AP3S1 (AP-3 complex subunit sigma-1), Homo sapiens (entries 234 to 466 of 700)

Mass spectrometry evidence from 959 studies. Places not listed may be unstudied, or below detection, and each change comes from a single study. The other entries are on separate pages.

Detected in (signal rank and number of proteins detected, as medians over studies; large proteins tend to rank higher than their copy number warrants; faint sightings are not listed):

  BLM cells: #2600 of 7700 (1 study)
  fibroblasts (Homo sapiens with Murine respirovirus): #2500 of 7300 (1 study)
  UM-UC-3 cells: #2100 of 5200 (1 study)
  VCaP cells: #2300 of 6300 (2 studies, 1800 to 2900)
  trophoblast stem cells: #2100 of 5200 (2 studies, 1700 to 2600)
  ABC-1 cells: #1700 of 3300 (1 study)
  aortic valve: #1800 of 3800 (1 study)
  OVCAR-8 cells: #2400 of 6300 (2 studies, 1600 to 3100)
  iPSC-derived microglia: #2400 of 6500 (3 studies, 1500 to 2500)
  T47D cells: #2100 of 5200 (6 studies, 1600 to 3300)
  keratinocytes: #1900 of 4100 (6 studies, 1200 to 2600)
  KCNR cells: #2800 of 8700 (1 study)
  HBEC3-KT cells: #2000 of 4600 (1 study)
  143B cells: #2000 of 4500 (1 study)
  SW480 and SW620 cells: #1800 of 3700 (1 study)
  glioblastoma cells: #2500 of 6800 (4 studies, 1900 to 2900)
  A375R cells: #2300 of 5600 (1 study)
  platelets: #1700 of 3300 (4 studies, 1500 to 1800)
  mature monocyte-derived dendritic cells (Homo sapiens with human herpesvirus 1): #1800 of 3800 (1 study)
  trophectoderm stem cells: #1600 of 3000 (1 study)
  A549 cells (Homo sapiens with Influenza A virus): #2800 of 8600 (3 studies, 2100 to 4200)
  mature monocyte-derived dendritic cells (Homo sapiens with human herpesvirus 2): #1900 of 3800 (1 study)
  glioma stem cells: #2500 of 7000 (3 studies, 1800 to 2900)
  HAP1 cells: #2500 of 7100 (10 studies, middle half 2400 to 2900)
  22Rv1 cells: #2300 of 5600 (6 studies, 1400 to 3100)
  metastatic tumor: #1400 of 2100 (1 study)
  cerebral organoids: #2200 of 5400 (5 studies, 1100 to 3100)
  bronchoalveolar lavage fluid: #2100 of 4600 (1 study)
  stratum corneum: #1800 of 3500 (1 study)
  A375 cells: #2300 of 5900 (14 studies, middle half 1800 to 2600)
  CD4+ CAR-T cells: #2200 of 5100 (1 study)
  synovial membrane: #2600 of 7000 (1 study)
  fibroblasts (Homo sapiens with Human betaherpesvirus 5): #2500 of 6900 (1 study)
  SCC61 cells: #1800 of 3300 (1 study)
  pericytes: #2500 of 6500 (1 study)
  CD34+ hematopoietic stem/progenitor cells: #2600 of 7000 (1 study)
  ARPE-19 cells: #2500 of 6600 (2 studies, 1800 to 3200)
  femoral artery: #1900 of 3600 (1 study)
  HFFF2 cells (Homo sapiens with Human betaherpesvirus 5): #2500 of 6800 (1 study)
  kidney tubular epithelial cells: #3000 of 9200 (1 study)
  iPSC-derived myoblasts: #2300 of 5700 (1 study)
  N/TERT keratinocytes: #2100 of 4700 (1 study)
  osteoblasts: #2600 of 7100 (1 study)
  MRC-5 cells (Homo sapiens with Simian adenovirus Y25 with Severe acute respiratory syndrome coronavirus 2): #2400 of 5900 (1 study)
  Mast97 cells: #2900 of 8700 (1 study)
  induced hepatocytes: #2400 of 5900 (1 study)
  cytotrophoblast progenitor cells: #1700 of 2900 (1 study)
  LN-18 cells: #1500 of 2300 (1 study)
  hTERT RPE-1 cells: #2800 of 7800 (2 studies, 1600 to 4000)
  brainstem: #2000 of 4000 (1 study)
  dentate gyrus: #2200 of 4900 (1 study)
  breast tumor: #2100 of 4600 (5 studies, 1700 to 2700)
  T cells: #1700 of 3000 (5 studies, 1400 to 2000)
  CD4+CCR6+ T cells: #2200 of 5000 (1 study)
  hippocampus: #2000 of 4200 (3 studies, 1600 to 2600)
  substantia nigra: #2200 of 5000 (2 studies, 1700 to 2800)
  COR-L24 cells: #2900 of 8500 (1 study)
  ME-1 cells: #2400 of 5800 (1 study)
  RPTEC/TERT1 cells: #2000 of 4000 (1 study)
  SGBS preadipocytes: #1600 of 2600 (1 study)
  2-cell embryo: #2500 of 6100 (1 study)
  mitral valve: #1700 of 3000 (1 study)
  skin tumor: #2500 of 6500 (1 study)
  granulosa cells: #2100 of 4600 (3 studies, 1800 to 2700)
  OCI-AML2 cells: #2300 of 5200 (2 studies, 1700 to 2900)
  H1688 cells: #1500 of 2200 (1 study)
  CD8+ T cells: #1400 of 2100 (1 study)
  medulloblastoma: #2800 of 7700 (2 studies, 2700 to 2900)
  fibroblasts (Homo sapiens with human cytomegalovirus): #2600 of 6600 (1 study)
  HGEK-16 gingival keratinocytes (Homo sapiens with Aggregatibacter actinomycetemcomitans): #1800 of 3300 (1 study)
  H1792 cells: #1700 of 2900 (1 study)
  SH-SY5Y cells: #2800 of 7500 (11 studies, middle half 2300 to 3100)
  MM6 cells: #2400 of 5900 (1 study)
  U1 cells (Homo sapiens with Human immunodeficiency virus 1): #2500 of 6400 (1 study)
  high-grade glioma: #2200 of 4600 (1 study)
  HMC3 cells: #2900 of 8100 (2 studies, 2800 to 3000)
  pheochromocytoma cells: #1900 of 3600 (1 study)
  U2OS cells: #2600 of 6400 (15 studies, middle half 2100 to 3400)
  HepG2 cells: #2500 of 6200 (19 studies, middle half 2000 to 2800)
  glomerulus: #1700 of 2900 (2 studies, 1200 to 2300)
  BT-20 cells: #2000 of 4000 (1 study)
  cortical organoids: #2200 of 4900 (3 studies, 2100 to 2600)
  medulloblastoma tumor: #2900 of 8300 (1 study)
  PL-21 cells: #2400 of 5700 (1 study)
  IGROV1 cells: #2300 of 5200 (1 study)
  cerebral cortex: #2400 of 5500 (4 studies, 1900 to 3500)
  giant cell tumor of bone cells: #2700 of 7000 (1 study)
  OECM-1 cells: #2600 of 6700 (1 study)
  AsPC-1 cells: #2400 of 5300 (2 studies, 2100 to 2700)
  MM.1S cells: #2500 of 5900 (7 studies, 1700 to 4400)
  293T cells: #2800 of 7600 (1 study)
  OCI-AML5 cells: #2500 of 5900 (1 study)
  JSQ-3 cells: #1900 of 3300 (1 study)
  293T cells (Homo sapiens with Severe acute respiratory syndrome coronavirus 2): #2800 of 7600 (1 study)
  middle temporal gyrus: #1900 of 3200 (1 study)
  T24 cells: #2500 of 5700 (3 studies, 1200 to 2800)
  LX-2 cells: #2800 of 7300 (2 studies, 1600 to 4000)
  astrocytes: #2300 of 4800 (2 studies, 1300 to 3200)
  HaCaT cells: #3000 of 8400 (3 studies, 2700 to 4000)
  retinal pigment epithelium: #2800 of 7100 (1 study)
  CHLA-266 cells: #1700 of 2700 (1 study)
  THP-1 macrophages (Homo sapiens with Vaccinia virus): #2800 of 7200 (1 study)
  KG-1a cells: #2500 of 6000 (1 study)
  MDA-MB-231 cells: #2300 of 4900 (31 studies, middle half 1800 to 2700)
  Ewing sarcoma cells: #2800 of 7300 (1 study)
  exocrine pancreas parenchyma: #2500 of 5900 (1 study)
  MCF7 and T47D cells: #2900 of 7400 (1 study)
  bone marrow stromal stem cells: #2000 of 3700 (1 study)
  sensorimotor cortex: #1900 of 3200 (1 study)
  SIG-M5 cells: #2500 of 5800 (1 study)
  Mono-Mac-6 cells: #2600 of 6000 (1 study)
  urinary bladder: #2300 of 4600 (1 study)
  lung tumor: #2400 of 5100 (4 studies, 1900 to 2600)
  HepAD38 cells: #2200 of 4400 (1 study)
  U937 cells: #2600 of 5800 (5 studies, 1900 to 3700)
  JHOC-5 cells: #2800 of 6900 (2 studies)
  MelJuSo cells: #2400 of 5000 (2 studies, 1900 to 2900)
  HFF-1 cells (Homo sapiens with Human betaherpesvirus 5): #2400 of 5100 (1 study)
  placental villi (Homo sapiens with Zika virus): #1900 of 3200 (1 study)
  brain organoids (Homo sapiens with Oropouche virus): #2400 of 5200 (1 study)
  pleura: #2500 of 5500 (1 study)
  GAMG cells: #2800 of 7000 (2 studies, 1900 to 3700)
  intrahepatic cholangiocarcinoma cell lines: #1700 of 2700 (1 study)
  liver spheroids: #2600 of 5900 (1 study)
  BT-549 cells: #2600 of 5900 (4 studies, 2000 to 3600)
  SNU-C5 cells (Homo sapiens with Escherichia coli): #3200 of 9100 (1 study)
  A549 cells: #2700 of 6500 (21 studies, middle half 2300 to 3300)
  germinal vesicle oocytes: #2600 of 6000 (1 study)
  HGEK-16 gingival keratinocytes (Homo sapiens with Aggregatibacter aphrophilus): #2000 of 3300 (1 study)
  PSN1 cells: #3200 of 8900 (1 study)
  cultured breast cell line: #2800 of 6900 (1 study)
  adrenal gland: #2700 of 6300 (3 studies, 2100 to 2800)
  MCF-7 cells: #2500 of 5400 (23 studies, middle half 2000 to 3000)
  iPSC-derived midbrain progenitor cells: #2800 of 6700 (1 study)
  HMy2.C1R cells: #3000 of 7700 (1 study)
  Huh7 xenograft tumor (Homo sapiens with Mus musculus): #2300 of 4400 (1 study)
  HGEK-16 gingival keratinocytes (Homo sapiens with Aggregatibacter aphrophilus with Aggregatibacter actinomycetemcomitans): #2000 of 3300 (1 study)
  kidney organoids: #2000 of 3500 (1 study)
  bone marrow mesenchymal stem cells: #2600 of 5500 (2 studies, 2100 to 3000)
  CD4+ T cells: #3000 of 7700 (2 studies, 1900 to 4200)
  intestinal epithelial cell monolayers: #2600 of 5500 (1 study)
  HCC1937 cells: #2200 of 4100 (1 study)
  RKO cells: #3000 of 7300 (3 studies, 2700 to 4400)
  OVSAHO cells: #2400 of 5000 (1 study)
  ES-2 cells: #2400 of 4800 (1 study)
  OCI-AML3 cells: #2300 of 4300 (3 studies, 1100 to 2400)
  esophageal epithelium: #1700 of 2500 (1 study)
  HPNE cells: #2400 of 4900 (1 study)
  MUTZ-3 cells: #2200 of 4200 (1 study)
  blastocyst: #2600 of 5800 (1 study)
  MEG-01 cells: #3000 of 7300 (2 studies, 2200 to 3700)
  ovarian tumor: #3000 of 7300 (3 studies, 2800 to 3300)
  right atrial appendage: #2200 of 3900 (1 study)
  nasal mucosa: #2200 of 4000 (1 study)
  urothelial tumor cells: #2100 of 3700 (1 study)
  kidney: #2300 of 4500 (3 studies, 2100 to 2700)
  sperm: #2500 of 5000 (4 studies, 2000 to 2800)
  H1975 cells: #1900 of 3000 (1 study)
  Jurkat cells: #2800 of 6500 (14 studies, middle half 1700 to 3600)
  pancreatic duct-like organoids: #2500 of 5200 (2 studies, 2400 to 2600)
  ovarian carcinoma: #2300 of 4400 (1 study)
  prostate cancer organoids: #3000 of 7100 (1 study)
  bone marrow plasma cells: #2300 of 4400 (2 studies, 950 to 3700)
  SD-1 cells: #2700 of 5700 (1 study)
  Ishikawa cells: #2600 of 5400 (2 studies, 2500 to 2700)
  adipocytes: #2000 of 3000 (1 study)
  brown adipocytes: #2000 of 3100 (1 study)
  MDA-MB-231-LM2 cells: #2700 of 5600 (1 study)
  induced pluripotent stem cells: #3100 of 7700 (14 studies, middle half 2700 to 3500)
  rectal cancer: #2300 of 4000 (1 study)
  stem cell-derived cardiomyocyte aggregates: #2200 of 4000 (1 study)
  SQ20B cells: #2000 of 3200 (1 study)
  Ramos cells: #2700 of 5500 (4 studies, 1600 to 3100)
  A549 cells (Homo sapiens with Severe acute respiratory syndrome coronavirus 2): #2400 of 4500 (3 studies, 2100 to 3200)
  ML-2 cells: #2700 of 5800 (1 study)
  tumor pericytes: #2700 of 5600 (1 study)
  iPSC-derived cardioids: #2400 of 4600 (1 study)
  pancreatic cancer cells: #2800 of 6300 (3 studies, 2700 to 4200)
  BE(2)-C cells: #3100 of 7400 (1 study)
  NCI-H660 cells: #3500 of 9500 (1 study)
  JeKo-1 cells: #2700 of 5500 (1 study)
  colorectal adenoma: #2600 of 5200 (2 studies, 1900 to 3300)
  thoracic aorta: #3000 of 6800 (1 study)
  H9 embryonic stem cells: #2400 of 4600 (1 study)
  92-1 cells: #2000 of 2900 (1 study)
  RS4;11 cells: #2800 of 5800 (1 study)
  PLB-985 cells: #2800 of 5900 (1 study)
  SNU-C5 cells: #3200 of 8000 (1 study)
  SK-HEP-1 cells: #2200 of 3600 (1 study)
  pericytes (Homo sapiens with Human immunodeficiency virus 1 with Severe acute respiratory syndrome coronavirus 2): #2900 of 6500 (1 study)
  NCI-H2030 cells: #2700 of 5600 (2 studies, 2200 to 3300)
  mesangial cells: #3000 of 6800 (1 study)
  dermal microvascular endothelial cells: #3000 of 6700 (2 studies, 1800 to 4200)
  HGEK-16 gingival keratinocytes: #2000 of 3100 (1 study)
  white matter: #2700 of 5200 (2 studies, 2500 to 2900)
  SKM-1 cells: #2900 of 6000 (1 study)
  iPSC-derived cortical neurons: #2700 of 5500 (2 studies, 2400 to 3100)
  pericytes (Homo sapiens with Severe acute respiratory syndrome coronavirus 2): #3000 of 6500 (1 study)
  liver: #2600 of 4900 (11 studies, middle half 2200 to 3100)
  A673 cells: #2900 of 5900 (2 studies, 2300 to 3400)
  iPSC-derived endothelial cells: #3100 of 6700 (1 study)
  HEL cells: #2800 of 5500 (1 study)
  iPSC-derived astrocytes (Homo sapiens with JC polyomavirus): #3200 of 7600 (1 study)
  primary hepatocytes: #2700 of 5400 (2 studies, 2700 to 2800)
  HUVEC-CS cells: #2900 of 5900 (1 study)
  A1847 cells: #2500 of 4400 (1 study)
  Huh7 cells (Homo sapiens with Severe acute respiratory syndrome coronavirus 2): #2900 of 5900 (2 studies, 2700 to 3000)
  premotor cortex: #2300 of 3700 (1 study)
  NCI-H838 cells: #2100 of 3100 (1 study)
  anterior lens capsule: #2800 of 5500 (1 study)
  colon: #2500 of 4400 (5 studies, 1600 to 3000)
  Burkitt lymphoma tumor: #2600 of 4900 (1 study)
  MIA PaCa-2 cells: #2800 of 5600 (8 studies, middle half 2500 to 3000)
  LS174T cells: #2900 of 6000 (1 study)
  neuroepithelial stem cells: #2200 of 3200 (1 study)
  midbrain organoids: #3000 of 6300 (1 study)
  pancreatic neuroendocrine neoplasm: #3200 of 7000 (1 study)
  OE33 cells: #2800 of 5500 (1 study)
  testis: #2900 of 5700 (1 study)
  A549-ACE2 cells: #2900 of 5700 (3 studies, 2300 to 4100)
  cultured cancer cells: #3500 of 8300 (1 study)
  iPSC-derived neuronal cells: #3300 of 7600 (1 study)
  bladder cancer cell lines: #2700 of 4900 (1 study)
  NCI-H1568 cells: #3200 of 7200 (1 study)
  naive T cells: #2800 of 5400 (1 study)
  gastric cancer cell lines: #3300 of 7500 (1 study)
  H4 cells: #2700 of 5100 (1 study)
  H4 neuroglioma cells: #2300 of 3500 (1 study)
  teratoma: #2200 of 3400 (1 study)
  SK-N-SH cells (Homo sapiens with West Nile virus): #2200 of 3200 (1 study)
  craniopharyngioma: #2800 of 5300 (1 study)
  TT cells: #3500 of 8100 (1 study)
  olfactory bulb: #2200 of 3300 (1 study)